# Asp-Trp

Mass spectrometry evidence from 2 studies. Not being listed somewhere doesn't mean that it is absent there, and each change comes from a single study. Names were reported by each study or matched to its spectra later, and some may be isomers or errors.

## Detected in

intestinal lumen (Homo sapiens) [1 study]
stool (Homo sapiens) [1 study]
cecal contents (Mus musculus) [1 study]
cecal contents (Mus musculus with Eggerthella lenta) [1 study]
large intestine contents (Mus musculus) [1 study]
large intestine contents (Mus musculus with Eggerthella lenta) [1 study]
small intestine contents (Mus musculus) [1 study]
small intestine contents (Mus musculus with Eggerthella lenta) [1 study]